Title: La-related protein 4 (Larp4), Mus musculus [Q8BWW4] (entries 1 to 178 of 357)

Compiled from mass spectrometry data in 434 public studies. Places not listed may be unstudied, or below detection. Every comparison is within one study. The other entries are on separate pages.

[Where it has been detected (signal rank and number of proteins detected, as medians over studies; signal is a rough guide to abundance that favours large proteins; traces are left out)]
- hepatoma cells  #520 of 8600 (1 study)
- E0771 cells  #530 of 6000 (1 study)
- BMA3.1A7 cells  #580 of 5500 (1 study)
- Pfa1 embryonic fibroblasts  #370 of 1900 (1 study)
- CGR8 cells  #800 of 6000 (1 study)
- Pfa1 cells  #660 of 4100 (1 study)
- 8-cell embryo  #650 of 3900 (2 studies, 500 to 800)
- MEF cells  #770 of 5100 (1 study)
- CLU177 cells  #740 of 4100 (1 study)
- B16-F10 cells  #990 of 7400 (1 study)
- spinal cord neural stem cells  #860 of 5400 (1 study)
- J774A.1 cells  #900 of 5900 (1 study)
- Paneth cells (Mus musculus with Salmonella enterica)  #790 of 4600 (1 study)
- BV-2 cells  #930 of 6000 (5 studies, 580 to 1500)
- Paneth cells  #830 of 4600 (1 study)
- pluripotent stem cells  #1100 of 7000 (1 study)
- blastocyst  #850 of 4200 (5 studies, 370 to 1300)
- lung adenocarcinoma cells  #1000 of 5500 (1 study)
- morula  #690 of 2400 (4 studies, 350 to 1200)
- embryonic stem cells  #1000 of 5000 (25 studies, middle half 890 to 1300)
- CD8+ T cells  #1200 of 6600 (13 studies, middle half 730 to 2600)
- neuroblastoma tumor  #1300 of 8200 (2 studies, 1300 to 1400)
- lung tumor-derived cells  #620 of 1800 (1 study)
- neural stem cells  #930 of 4000 (3 studies, 670 to 1500)
- MutuDC cells  #1200 of 6400 (1 study)
- Neuro-2a cells  #890 of 3500 (3 studies, 830 to 1300)
- pancreatic cancer cells  #1300 of 7100 (1 study)
- NCU10K cells  #920 of 3600 (1 study)
- CT26 cells  #710 of 2100 (1 study)
- kidney medullary cells  #1000 of 4200 (1 study)
- embryonic fibroblasts  #1200 of 5900 (22 studies, middle half 860 to 1600)
- MH22a cells  #1200 of 6300 (1 study)
- Ba/F3 cells  #1100 of 4900 (3 studies, 1000 to 1700)
- mIMCD-3 cells  #1100 of 5100 (2 studies, 1000 to 1300)
- anterior presomitic mesoderm  #1400 of 7500 (1 study)
- somites  #1400 of 7500 (1 study)
- C2C12 cells  #1400 of 7200 (1 study)
- immortalized bone marrow-derived macrophages  #1100 of 4400 (5 studies, 1000 to 2800)
- pancreas  #1400 of 7000 (3 studies, 1400 to 1500)
- posterior presomitic mesoderm  #1400 of 7400 (1 study)
- gastruloids  #1200 of 5000 (1 study)
- immortalized macrophages  #990 of 3400 (2 studies, 860 to 1100)
- B16 cells  #1300 of 5600 (1 study)
- NIH-3T3 cells  #1200 of 4900 (7 studies, 730 to 2500)
- activated CD4+ T cells  #1200 of 4600 (2 studies, 950 to 1400)
- LLC cells  #1300 of 5500 (1 study)
- LM3 cells  #1300 of 5800 (1 study)
- fibroblasts  #1400 of 6400 (2 studies, 1300 to 1500)
- retinal progenitor cells  #1200 of 4700 (1 study)
- embryo  #1300 of 5400 (2 studies, 1200 to 1400)
- muscle stem cells  #1500 of 6900 (1 study)
- head  #1400 of 5800 (1 study)
- ML-1 cells  #1600 of 7000 (1 study)
- cytotoxic T cells  #1500 of 6600 (5 studies, 1400 to 2100)
- blood progenitor cells  #1700 of 8300 (1 study)
- hepatocytes  #1200 of 3900 (5 studies, 580 to 1600)
- primary hepatocytes  #1400 of 4900 (2 studies, 730 to 2000)
- iKras PDAC cells  #1400 of 5100 (1 study)
- muscle satellite cells  #1000 of 2700 (1 study)
- late 1-cell embryo  #1400 of 5200 (2 studies, 1200 to 1600)
- Th17 cells  #1600 of 6000 (1 study)
- Th2 cells  #1700 of 7200 (2 studies, 1200 to 2200)
- glomeruli  #2000 of 9700 (1 study)
- IMG microglial cells  #1800 of 7700 (2 studies, 1400 to 2200)
- cortical cultures  #700 of 1100 (1 study)
- pancreatic epithelial cells  #1500 of 5400 (1 study)
- small cell lung cancer cells  #1600 of 5700 (1 study)
- MII oocytes  #1600 of 5200 (2 studies, 1400 to 1800)
- kidney tubules  #1700 of 6100 (2 studies, 1400 to 1900)
- late 2-cell embryo  #1600 of 5200 (2 studies, 1400 to 1700)
- intestinal organoids  #1500 of 4600 (3 studies, 1000 to 1800)
- lymph node T cells  #1900 of 7000 (1 study)
- RAW264.7 cells (Mus musculus with Streptococcus suis)  #1200 of 2800 (1 study)
- induced regulatory T cells  #1400 of 3800 (1 study)
- T-cell blasts  #1400 of 4100 (1 study)
- cancer-associated fibroblasts  #1700 of 5500 (1 study)
- pancreatic cancer organoids  #1600 of 5100 (1 study)
- submandibular gland  #1400 of 3900 (1 study)
- renal proximal tubule cells  #1100 of 2000 (1 study)
- activated B cells  #2100 of 7800 (2 studies, 940 to 3200)
- MPC3 cells  #1200 of 2500 (1 study)
- pre-B cells  #1400 of 3100 (1 study)
- adipose tissue  #2000 of 6500 (1 study)
- Y1 cells  #1400 of 3400 (1 study)
- intestine  #2200 of 7600 (3 studies, 1000 to 3100)
- mast cells  #2100 of 6600 (1 study)
- spermatocytes  #2100 of 7000 (1 study)
- KP-1 cells  #1500 of 3600 (1 study)
- tenocytes  #2000 of 6200 (1 study)
- colon  #2200 of 7500 (5 studies, 2000 to 2600)
- lens  #1400 of 3100 (2 studies, 1300 to 1600)
- primary myoblasts  #1900 of 5000 (2 studies, 1500 to 2200)
- embryo head  #2200 of 7400 (1 study)
- Hepa 1-6 cells  #2100 of 6100 (2 studies, 1900 to 2200)
- naive CD4+ T cells  #1800 of 4500 (1 study)
- natural killer cells  #1800 of 4600 (1 study)
- GT1-7 cells  #1600 of 3700 (1 study)
- spermatogonia  #2000 of 5900 (2 studies, 1800 to 2300)
- preCFU-E bone marrow progenitors  #1800 of 4400 (1 study)
- dorsal root ganglion  #2400 of 7900 (3 studies, 2300 to 3000)
- skin fibroblasts  #2000 of 5400 (1 study)
- bone marrow-derived macrophages  #2100 of 6200 (7 studies, 1700 to 2600)
- intestinal crypts  #1700 of 3800 (2 studies, 1300 to 2000)
- colon epithelium (Mus musculus with Citrobacter rodentium)  #2200 of 6300 (1 study)
- granulosa cells  #1600 of 3200 (1 study)
- AML12 cells  #1800 of 4100 (3 studies, 1200 to 2500)
- mammary tumor cells  #1400 of 2700 (1 study)
- γδT17 cells  #2200 of 6100 (1 study)
- oocytes  #1700 of 3700 (3 studies, 1400 to 2400)
- liver  #2000 of 5200 (68 studies, middle half 1600 to 2300)
- small intestine  #2200 of 6000 (2 studies, 2100 to 2200)
- bEnd.3 cells  #2100 of 5300 (2 studies, 1800 to 2400)
- KPK cells  #1700 of 3700 (1 study)
- pancreatic islets  #2400 of 7200 (4 studies, 2100 to 3000)
- sublingual gland  #1800 of 3900 (1 study)
- jejunum  #2400 of 6700 (2 studies, 1800 to 3000)
- cardiac outflow tract  #2300 of 6200 (1 study)
- glomerulus  #2300 of 6100 (3 studies, 1800 to 3800)
- small intestine epithelium  #1900 of 4200 (2 studies, 1800 to 2100)
- Hoxb8 progenitor cells  #2000 of 4800 (1 study)
- macrophages  #2200 of 5500 (2 studies, 1900 to 2500)
- colon epithelial cells  #2300 of 5800 (4 studies, 980 to 3200)
- reticulocytes  #1500 of 2500 (1 study)
- RAW264.7 cells  #2300 of 5300 (3 studies, 1200 to 2800)
- neocortex  #2200 of 5100 (1 study)
- T cells  #2600 of 6800 (2 studies, 2000 to 3200)
- gastric epithelial cells  #2100 of 4400 (1 study)
- oocytes and preimplantation embryos  #1600 of 2600 (1 study)
- liver sinusoidal endothelial cells  #2600 of 6500 (1 study)
- cortical neurons  #2500 of 6000 (5 studies, 1500 to 3800)
- lung fibroblasts  #2700 of 7100 (1 study)
- brown adipose tissue  #2400 of 5300 (6 studies, 1100 to 3000)
- 1-cell embryo  #1600 of 2500 (1 study)
- intestinal epithelial cells  #2800 of 7300 (1 study)
- astrocytes  #2800 of 6800 (2 studies, 1500 to 4100)
- ovary  #2800 of 6900 (2 studies, 2300 to 3400)
- spinal cord stem cell cultures  #2400 of 4900 (1 study)
- olfactory bulb  #2100 of 3600 (1 study)
- embryonic cerebral cortex  #2700 of 6200 (2 studies, 2600 to 2800)
- hematopoietic progenitor cells  #2800 of 6600 (1 study)
- hippocampal neurons  #3000 of 7300 (2 studies, 1400 to 4600)
- B cells  #2900 of 6800 (2 studies, 1700 to 4100)
- N9 microglia  #2800 of 6300 (1 study)
- podocytes  #3100 of 7400 (1 study)
- cultured microglia  #3000 of 7000 (1 study)
- kidney glomerulus  #3400 of 8800 (1 study)
- cortical neurons (Mus musculus with West Nile virus)  #2600 of 4800 (1 study)
- lung tumor  #2600 of 5000 (2 studies, 2300 to 3000)
- visceral adipose tissue  #3500 of 8700 (1 study)
- ileum  #3000 of 6100 (1 study)
- subcutaneous adipose tissue  #3600 of 8700 (1 study)
- lung  #3100 of 6600 (7 studies, 2000 to 4400)
- heart  #2800 of 5400 (6 studies, 2400 to 4200)
- forebrain excitatory neurons  #2600 of 4700 (1 study)
- fetal liver HSPCs  #2400 of 3800 (1 study)
- thymus  #3500 of 7900 (2 studies, 3100 to 3900)
- inhibitory forebrain neurons  #2400 of 3800 (1 study)
- CD4+ T cells  #3300 of 7100 (7 studies, 1800 to 3800)
- testis  #3300 of 7200 (5 studies, 2100 to 3800)
- large intestine  #3400 of 7300 (1 study)
- paw skin  #3300 of 6900 (2 studies, 3200 to 3300)
- stomach  #3500 of 7700 (3 studies, 3200 to 4000)
- preMegE bone marrow progenitors  #2600 of 4200 (1 study)
- activated splenocytes  #2800 of 5000 (1 study)
- round spermatids  #3400 of 7000 (1 study)
- kidney  #3200 of 6300 (12 studies, middle half 2500 to 3700)
- skeletal muscle  #3400 of 6500 (3 studies, 2000 to 4800)
- proximal colon  #3200 of 5900 (1 study)
- spleen  #3800 of 8100 (7 studies, 3000 to 5400)
- femur  #3300 of 6200 (1 study)
- forearm bone  #3400 of 6400 (1 study)
- gonadal white adipocytes  #3700 of 7600 (1 study)
- NSC-34 cells  #3400 of 6300 (1 study)
- bone marrow pro/pre-B cells  #2800 of 4200 (1 study)
- distal colon  #3300 of 6000 (1 study)
- microglia  #3400 of 6000 (5 studies, 2700 to 4300)
- soleus muscle  #3000 of 4900 (2 studies, 2800 to 3300)
- diaphragm  #3400 of 6100 (1 study)